**Proteins in extracellular vesicles from post-mortem healthy human brain (1 to 137 of 1375)**

Extracellular vesicles were isolated from post-mortem brain tissue of control donors without a synucleinopathy and analysed by label-free mass spectrometry. These controls are the reference for vesicles from Parkinson's disease, dementia with Lewy bodies and multiple system atrophy brains, in which α-synuclein aggregates. Brain extracellular vesicles are released by neurons and by glial cells such as astrocytes and oligodendrocytes.

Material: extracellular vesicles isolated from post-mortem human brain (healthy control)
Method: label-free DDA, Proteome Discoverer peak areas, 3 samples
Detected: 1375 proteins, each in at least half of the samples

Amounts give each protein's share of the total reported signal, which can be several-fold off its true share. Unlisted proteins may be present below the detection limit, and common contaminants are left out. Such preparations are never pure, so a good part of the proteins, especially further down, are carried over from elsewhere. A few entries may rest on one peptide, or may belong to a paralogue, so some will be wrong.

{"rank": 1, "gene_name": "GAPDH", "name": "Glyceraldehyde-3-phosphate dehydrogenase", "amount (%)": 2.5, "detected_in": "3/3"}
{"rank": 2, "gene_name": "GNAO1", "name": "Guanine nucleotide-binding protein G(o) subunit alpha", "amount (%)": 1.9, "detected_in": "3/3"}
{"rank": 3, "gene_name": "DPYSL2", "name": "Dihydropyrimidinase-related protein 2", "amount (%)": 1.7, "detected_in": "3/3"}
{"rank": 4, "gene_name": "THY1", "name": "Thy-1 membrane glycoprotein", "amount (%)": 1.6, "detected_in": "3/3"}
{"rank": 5, "gene_name": "GNB1", "name": "Guanine nucleotide-binding protein G(I)/G(S)/G(T) subunit beta-1", "amount (%)": 1.6, "detected_in": "3/3"}
{"rank": 6, "gene_name": "STXBP1", "name": "Syntaxin-binding protein 1", "amount (%)": 1.5, "detected_in": "3/3"}
{"rank": 7, "gene_name": "SYT1", "name": "Synaptotagmin-1", "amount (%)": 1.5, "detected_in": "3/3"}
{"rank": 8, "gene_name": "ACTB", "name": "Actin, cytoplasmic 1", "amount (%)": 1.4, "detected_in": "3/3"}
{"rank": 9, "gene_name": "TUBA1C", "name": "Tubulin alpha-1C chain", "amount (%)": 1.4, "detected_in": "3/3"}
{"rank": 10, "gene_name": "TUBB3", "name": "Tubulin beta-3 chain", "amount (%)": 1.3, "detected_in": "3/3"}
{"rank": 11, "gene_name": "ENO1", "name": "Alpha-enolase", "amount (%)": 1.3, "detected_in": "3/3"}
{"rank": 12, "gene_name": "ATP1B1", "name": "Sodium/potassium-transporting ATPase subunit beta-1", "amount (%)": 1.2, "detected_in": "3/3"}
{"rank": 13, "gene_name": "ENO2", "name": "Gamma-enolase", "amount (%)": 1.2, "detected_in": "3/3"}
{"rank": 14, "gene_name": "ATP1A1", "name": "Sodium/potassium-transporting ATPase subunit alpha-1", "amount (%)": 1.2, "detected_in": "3/3"}
{"rank": 15, "gene_name": "GNB2", "name": "Guanine nucleotide-binding protein G(I)/G(S)/G(T) subunit beta-2", "amount (%)": 1.2, "detected_in": "3/3"}
{"rank": 16, "gene_name": "CKB", "name": "Creatine kinase B-type", "amount (%)": 1.2, "detected_in": "3/3"}
{"rank": 17, "gene_name": "TUBB2A", "name": "Tubulin beta-2A chain", "amount (%)": 1.2, "detected_in": "3/3"}
{"rank": 18, "gene_name": "TUBB", "name": "Tubulin beta chain", "amount (%)": 1.1, "detected_in": "3/3"}
{"rank": 19, "gene_name": "TUBB4A", "name": "Tubulin beta-4A chain", "amount (%)": 1.1, "detected_in": "3/3"}
{"rank": 20, "gene_name": "TUBA4A", "name": "Tubulin alpha-4A chain", "amount (%)": 1.1, "detected_in": "3/3"}
{"rank": 21, "gene_name": "ATP1A3", "name": "Sodium/potassium-transporting ATPase subunit alpha-3", "amount (%)": 1.1, "detected_in": "3/3"}
{"rank": 22, "gene_name": "GNA12", "name": "Guanine nucleotide-binding protein subunit alpha-12", "amount (%)": 1, "detected_in": "2/3"}
{"rank": 23, "gene_name": "ATP1A2", "name": "Sodium/potassium-transporting ATPase subunit alpha-2", "amount (%)": 1, "detected_in": "3/3"}
{"rank": 24, "gene_name": "TUBA3C", "name": "Tubulin alpha-3C chain", "amount (%)": 0.99, "detected_in": "3/3"}
{"rank": 25, "gene_name": "GPM6B", "name": "Neuronal membrane glycoprotein M6-b", "amount (%)": 0.98, "detected_in": "3/3"}
{"rank": 26, "gene_name": "ACTBL2", "name": "Beta-actin-like protein 2", "amount (%)": 0.98, "detected_in": "3/3"}
{"rank": 27, "gene_name": "PKM", "name": "Pyruvate kinase PKM", "amount (%)": 0.87, "detected_in": "3/3"}
{"rank": 28, "gene_name": "GNB4", "name": "Guanine nucleotide-binding protein subunit beta-4", "amount (%)": 0.85, "detected_in": "3/3"}
{"rank": 29, "gene_name": "TUBB6", "name": "Tubulin beta-6 chain", "amount (%)": 0.79, "detected_in": "3/3"}
{"rank": 30, "gene_name": "GPM6A", "name": "Neuronal membrane glycoprotein M6-a", "amount (%)": 0.75, "detected_in": "3/3"}
{"rank": 31, "gene_name": "ANXA6", "name": "Annexin A6", "amount (%)": 0.73, "detected_in": "3/3"}
{"rank": 32, "gene_name": "ALDOA", "name": "Fructose-bisphosphate aldolase A", "amount (%)": 0.71, "detected_in": "3/3"}
{"rank": 33, "gene_name": "STX1B", "name": "Syntaxin-1B", "amount (%)": 0.68, "detected_in": "3/3"}
{"rank": 34, "gene_name": "GNAI2", "name": "Guanine nucleotide-binding protein G(i) subunit alpha-2", "amount (%)": 0.6, "detected_in": "3/3"}
{"rank": 35, "gene_name": "YWHAZ", "name": "14-3-3 protein zeta/delta", "amount (%)": 0.55, "detected_in": "3/3"}
{"rank": 36, "gene_name": "GNAI1", "name": "Guanine nucleotide-binding protein G(i) subunit alpha-1", "amount (%)": 0.52, "detected_in": "3/3"}
{"rank": 37, "gene_name": "TPI1", "name": "Triosephosphate isomerase", "amount (%)": 0.52, "detected_in": "3/3"}
{"rank": 38, "gene_name": "HSPA8", "name": "Heat shock cognate 71 kDa protein", "amount (%)": 0.51, "detected_in": "3/3"}
{"rank": 39, "gene_name": "PPIA", "name": "Peptidyl-prolyl cis-trans isomerase A", "amount (%)": 0.51, "detected_in": "3/3"}
{"rank": 40, "gene_name": "PEBP1", "name": "Phosphatidylethanolamine-binding protein 1", "amount (%)": 0.5, "detected_in": "3/3"}
{"rank": 41, "gene_name": "LDHB", "name": "L-lactate dehydrogenase B chain", "amount (%)": 0.49, "detected_in": "3/3"}
{"rank": 42, "gene_name": "GDI1", "name": "Rab GDP dissociation inhibitor alpha", "amount (%)": 0.49, "detected_in": "3/3"}
{"rank": 43, "gene_name": "ALDOC", "name": "Fructose-bisphosphate aldolase C", "amount (%)": 0.48, "detected_in": "3/3"}
{"rank": 44, "gene_name": "SLC1A3", "name": "Excitatory amino acid transporter 1", "amount (%)": 0.47, "detected_in": "3/3"}
{"rank": 45, "gene_name": "PGK1", "name": "Phosphoglycerate kinase 1", "amount (%)": 0.47, "detected_in": "3/3"}
{"rank": 46, "gene_name": "TUBB1", "name": "Tubulin beta-1 chain", "amount (%)": 0.45, "detected_in": "3/3"}
{"rank": 47, "gene_name": "CLTC", "name": "Clathrin heavy chain 1", "amount (%)": 0.44, "detected_in": "3/3"}
{"rank": 48, "gene_name": "ALB", "name": "Albumin", "amount (%)": 0.44, "detected_in": "3/3"}
{"rank": 49, "gene_name": "SYN1", "name": "Synapsin-1", "amount (%)": 0.42, "detected_in": "3/3"}
{"rank": 50, "gene_name": "SYT2", "name": "Synaptotagmin-2", "amount (%)": 0.42, "detected_in": "3/3"}
{"rank": 51, "gene_name": "SFN", "name": "14-3-3 protein sigma", "amount (%)": 0.41, "detected_in": "3/3"}
{"rank": 52, "gene_name": "GNAI3", "name": "Guanine nucleotide-binding protein G(i) subunit alpha-3", "amount (%)": 0.41, "detected_in": "3/3"}
{"rank": 53, "gene_name": "SYT5", "name": "Synaptotagmin-5", "amount (%)": 0.41, "detected_in": "3/3"}
{"rank": 54, "gene_name": "SPTAN1", "name": "Spectrin alpha chain, non-erythrocytic 1", "amount (%)": 0.39, "detected_in": "3/3"}
{"rank": 55, "gene_name": "TPPP", "name": "Tubulin polymerization-promoting protein", "amount (%)": 0.39, "detected_in": "3/3"}
{"rank": 56, "gene_name": "GNAS", "name": "Guanine nucleotide-binding protein G(s) subunit alpha isoforms XLas", "amount (%)": 0.39, "detected_in": "3/3"}
{"rank": 57, "gene_name": "STX1A", "name": "Syntaxin-1A", "amount (%)": 0.38, "detected_in": "3/3"}
{"rank": 58, "gene_name": "GNA13", "name": "Guanine nucleotide-binding protein subunit alpha-13", "amount (%)": 0.36, "detected_in": "3/3"}
{"rank": 59, "gene_name": "LDHA", "name": "L-lactate dehydrogenase A chain", "amount (%)": 0.36, "detected_in": "3/3"}
{"rank": 60, "gene_name": "HSPA2", "name": "Heat shock-related 70 kDa protein 2", "amount (%)": 0.35, "detected_in": "3/3"}
{"rank": 61, "gene_name": "PGAM1", "name": "Phosphoglycerate mutase 1", "amount (%)": 0.34, "detected_in": "3/3"}
{"rank": 62, "gene_name": "MDH1", "name": "Malate dehydrogenase, cytoplasmic", "amount (%)": 0.34, "detected_in": "3/3"}
{"rank": 63, "gene_name": "SYN2", "name": "Synapsin-2", "amount (%)": 0.33, "detected_in": "3/3"}
{"rank": 64, "gene_name": "YWHAG", "name": "14-3-3 protein gamma", "amount (%)": 0.33, "detected_in": "3/3"}
{"rank": 65, "gene_name": "CFL1", "name": "Cofilin-1", "amount (%)": 0.32, "detected_in": "3/3"}
{"rank": 66, "gene_name": "DPP6", "name": "A-type potassium channel modulatory protein DPP6", "amount (%)": 0.31, "detected_in": "3/3"}
{"rank": 67, "gene_name": "CD47", "name": "Leukocyte surface antigen CD47", "amount (%)": 0.31, "detected_in": "3/3"}
{"rank": 68, "gene_name": "PGAM4", "name": "Probable phosphoglycerate mutase 4", "amount (%)": 0.3, "detected_in": "3/3"}
{"rank": 69, "gene_name": "PLP1", "name": "Myelin proteolipid protein", "amount (%)": 0.29, "detected_in": "3/3"}
{"rank": 70, "gene_name": "SPTBN1", "name": "Spectrin beta chain, non-erythrocytic 1", "amount (%)": 0.29, "detected_in": "3/3"}
{"rank": 71, "gene_name": "GPI", "name": "Glucose-6-phosphate isomerase", "amount (%)": 0.28, "detected_in": "3/3"}
{"rank": 72, "gene_name": "YWHAB", "name": "14-3-3 protein beta/alpha", "amount (%)": 0.28, "detected_in": "3/3"}
{"rank": 73, "gene_name": "YWHAE", "name": "14-3-3 protein epsilon", "amount (%)": 0.28, "detected_in": "3/3"}
{"rank": 74, "gene_name": "ARF1", "name": "ADP-ribosylation factor 1", "amount (%)": 0.27, "detected_in": "3/3"}
{"rank": 75, "gene_name": "ANXA5", "name": "Annexin A5", "amount (%)": 0.27, "detected_in": "3/3"}
{"rank": 76, "gene_name": "NCAM1", "name": "Neural cell adhesion molecule 1", "amount (%)": 0.27, "detected_in": "3/3"}
{"rank": 77, "gene_name": "YWHAH", "name": "14-3-3 protein eta", "amount (%)": 0.26, "detected_in": "3/3"}
{"rank": 78, "gene_name": "ATP2B1", "name": "Plasma membrane calcium-transporting ATPase 1", "amount (%)": 0.26, "detected_in": "3/3"}
{"rank": 79, "gene_name": "DNAJC5", "name": "DnaJ homolog subfamily C member 5", "amount (%)": 0.25, "detected_in": "3/3"}
{"rank": 80, "gene_name": "HSP90AA1", "name": "Heat shock protein HSP 90-alpha", "amount (%)": 0.25, "detected_in": "3/3"}
{"rank": 81, "gene_name": "RAB1A", "name": "Ras-related protein Rab-1A", "amount (%)": 0.24, "detected_in": "3/3"}
{"rank": 82, "gene_name": "RAB1B", "name": "Ras-related protein Rab-1B", "amount (%)": 0.24, "detected_in": "3/3"}
{"rank": 83, "gene_name": "SYNGR1", "name": "Synaptogyrin-1", "amount (%)": 0.23, "detected_in": "3/3"}
{"rank": 84, "gene_name": "RAB3A", "name": "Ras-related protein Rab-3A", "amount (%)": 0.23, "detected_in": "3/3"}
{"rank": 85, "gene_name": "YWHAQ", "name": "14-3-3 protein theta", "amount (%)": 0.23, "detected_in": "3/3"}
{"rank": 86, "gene_name": "PRDX2", "name": "Peroxiredoxin-2", "amount (%)": 0.23, "detected_in": "3/3"}
{"rank": 87, "gene_name": "HSP90AA4P", "name": "Putative heat shock protein HSP 90-alpha A4", "amount (%)": 0.23, "detected_in": "3/3"}
{"rank": 88, "gene_name": "ATP2B4", "name": "Plasma membrane calcium-transporting ATPase 4", "amount (%)": 0.23, "detected_in": "3/3"}
{"rank": 89, "gene_name": "RAB13", "name": "Ras-related protein Rab-13", "amount (%)": 0.23, "detected_in": "3/3"}
{"rank": 90, "gene_name": "VCP", "name": "Transitional endoplasmic reticulum ATPase", "amount (%)": 0.22, "detected_in": "3/3"}
{"rank": 91, "gene_name": "DPYSL3", "name": "Dihydropyrimidinase-related protein 3", "amount (%)": 0.22, "detected_in": "3/3"}
{"rank": 92, "gene_name": "HSP90AB1", "name": "Heat shock protein HSP 90-beta", "amount (%)": 0.22, "detected_in": "3/3"}
{"rank": 93, "gene_name": "ATP6V0A1", "name": "V-type proton ATPase 116 kDa subunit a 1", "amount (%)": 0.22, "detected_in": "3/3"}
{"rank": 94, "gene_name": "CNTN1", "name": "Contactin-1", "amount (%)": 0.21, "detected_in": "3/3"}
{"rank": 95, "gene_name": "RAB3D", "name": "Ras-related protein Rab-3D", "amount (%)": 0.19, "detected_in": "3/3"}
{"rank": 96, "gene_name": "GFAP", "name": "Glial fibrillary acidic protein", "amount (%)": 0.19, "detected_in": "3/3"}
{"rank": 97, "gene_name": "SEPTIN7", "name": "Septin-7", "amount (%)": 0.19, "detected_in": "3/3"}
{"rank": 98, "gene_name": "HSPA5", "name": "Endoplasmic reticulum chaperone BiP", "amount (%)": 0.19, "detected_in": "3/3"}
{"rank": 99, "gene_name": "KRT8", "name": "Keratin, type II cytoskeletal 8", "amount (%)": 0.19, "detected_in": "3/3"}
{"rank": 100, "gene_name": "LYZ", "name": "Lysozyme C", "amount (%)": 0.19, "detected_in": "3/3"}
{"rank": 101, "gene_name": "HBB", "name": "Hemoglobin subunit beta", "amount (%)": 0.19, "detected_in": "3/3"}
{"rank": 102, "gene_name": "ARF5", "name": "ADP-ribosylation factor 5", "amount (%)": 0.19, "detected_in": "3/3"}
{"rank": 103, "gene_name": "MAPT", "name": "Microtubule-associated protein tau", "amount (%)": 0.18, "detected_in": "3/3"}
{"rank": 104, "gene_name": "RAP1B", "name": "Ras-related protein Rap-1b", "amount (%)": 0.18, "detected_in": "3/3"}
{"rank": 105, "gene_name": "RAP1A", "name": "Ras-related protein Rap-1A", "amount (%)": 0.18, "detected_in": "3/3"}
{"rank": 106, "gene_name": "GOT1", "name": "Aspartate aminotransferase, cytoplasmic", "amount (%)": 0.18, "detected_in": "3/3"}
{"rank": 107, "gene_name": "ATP6V1A", "name": "V-type proton ATPase catalytic subunit A", "amount (%)": 0.18, "detected_in": "3/3"}
{"rank": 108, "gene_name": "AP2B1", "name": "AP-2 complex subunit beta", "amount (%)": 0.18, "detected_in": "3/3"}
{"rank": 109, "gene_name": "CAMK2A", "name": "Calcium/calmodulin-dependent protein kinase type II subunit alpha", "amount (%)": 0.17, "detected_in": "3/3"}
{"rank": 110, "gene_name": "SNAP25", "name": "Synaptosomal-associated protein 25", "amount (%)": 0.17, "detected_in": "3/3"}
{"rank": 111, "gene_name": "IGSF8", "name": "Immunoglobulin superfamily member 8", "amount (%)": 0.17, "detected_in": "3/3"}
{"rank": 112, "gene_name": "SLC1A2", "name": "Excitatory amino acid transporter 2", "amount (%)": 0.17, "detected_in": "3/3"}
{"rank": 113, "gene_name": "ARF4", "name": "ADP-ribosylation factor 4", "amount (%)": 0.17, "detected_in": "3/3"}
{"rank": 114, "gene_name": "SPTBN2", "name": "Spectrin beta chain, non-erythrocytic 2", "amount (%)": 0.16, "detected_in": "3/3"}
{"rank": 115, "gene_name": "RAB3C", "name": "Ras-related protein Rab-3C", "amount (%)": 0.16, "detected_in": "3/3"}
{"rank": 116, "gene_name": "ATP6V1E1", "name": "V-type proton ATPase subunit E 1", "amount (%)": 0.16, "detected_in": "3/3"}
{"rank": 117, "gene_name": "STOM", "name": "Stomatin", "amount (%)": 0.16, "detected_in": "3/3"}
{"rank": 118, "gene_name": "SNAP91", "name": "Clathrin coat assembly protein AP180", "amount (%)": 0.16, "detected_in": "3/3"}
{"rank": 119, "gene_name": "SNCA", "name": "Alpha-synuclein", "amount (%)": 0.16, "detected_in": "3/3"}
{"rank": 120, "gene_name": "GNG2", "name": "Guanine nucleotide-binding protein G(I)/G(S)/G(O) subunit gamma-2", "amount (%)": 0.16, "detected_in": "3/3"}
{"rank": 121, "gene_name": "GDI2", "name": "Rab GDP dissociation inhibitor beta", "amount (%)": 0.16, "detected_in": "3/3"}
{"rank": 122, "gene_name": "HBD", "name": "Hemoglobin subunit delta", "amount (%)": 0.16, "detected_in": "3/3"}
{"rank": 123, "gene_name": "RAB10", "name": "Ras-related protein Rab-10", "amount (%)": 0.15, "detected_in": "3/3"}
{"rank": 124, "gene_name": "RAB3B", "name": "Ras-related protein Rab-3B", "amount (%)": 0.15, "detected_in": "3/3"}
{"rank": 125, "gene_name": "MDH2", "name": "Malate dehydrogenase, mitochondrial", "amount (%)": 0.15, "detected_in": "3/3"}
{"rank": 126, "gene_name": "ATP2B2", "name": "Plasma membrane calcium-transporting ATPase 2", "amount (%)": 0.15, "detected_in": "3/3"}
{"rank": 127, "gene_name": "NAPB", "name": "Beta-soluble NSF attachment protein", "amount (%)": 0.15, "detected_in": "3/3"}
{"rank": 128, "gene_name": "UBC", "name": "Polyubiquitin-C", "amount (%)": 0.14, "detected_in": "2/3"}
{"rank": 129, "gene_name": "OPCML", "name": "Opioid-binding protein/cell adhesion molecule", "amount (%)": 0.14, "detected_in": "3/3"}
{"rank": 130, "gene_name": "AP1B1", "name": "AP-1 complex subunit beta-1", "amount (%)": 0.14, "detected_in": "3/3"}
{"rank": 131, "gene_name": "NSF", "name": "Vesicle-fusing ATPase", "amount (%)": 0.14, "detected_in": "3/3"}
{"rank": 132, "gene_name": "ATRX", "name": "Transcriptional regulator ATRX", "amount (%)": 0.13, "detected_in": "2/3"}
{"rank": 133, "gene_name": "RAB35", "name": "Ras-related protein Rab-35", "amount (%)": 0.13, "detected_in": "3/3"}
{"rank": 134, "gene_name": "ATP4A", "name": "Potassium-transporting ATPase alpha chain 1", "amount (%)": 0.13, "detected_in": "3/3"}
{"rank": 135, "gene_name": "ATP12A", "name": "Potassium-transporting ATPase alpha chain 2", "amount (%)": 0.13, "detected_in": "3/3"}
{"rank": 136, "gene_name": "VCAN", "name": "Versican core protein", "amount (%)": 0.13, "detected_in": "3/3"}
{"rank": 137, "gene_name": "CNP", "name": "2',3'-cyclic-nucleotide 3'-phosphodiesterase", "amount (%)": 0.13, "detected_in": "3/3"}

Neuronal and synaptic proteins rank high, including THY1, GPM6A, the synaptic vesicle protein SYT1, the vesicle-fusion regulator STXBP1, and syntaxin-1B. Astrocytic markers such as the glutamate transporter SLC1A3, aldolase C and the Na/K-ATPase α2 subunit are also present, alongside abundant heterotrimeric G-protein subunits and glycolytic enzymes. Actin and tubulin isoforms share most of their peptides, so calls for individual isoforms such as beta-actin-like protein 2 are ambiguous.